Title: NCU06360, histidinol-phosphate transaminase, Neurospora crassa

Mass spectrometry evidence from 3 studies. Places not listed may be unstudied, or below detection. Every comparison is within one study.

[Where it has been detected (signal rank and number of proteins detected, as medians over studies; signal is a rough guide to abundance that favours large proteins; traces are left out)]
• cultured cells | rank 640 of 3200 (2 studies, 500 to 770)
• mycelium | rank 790 of 3600 (1 study)
• conidia | rank 1200 of 3600 (1 study)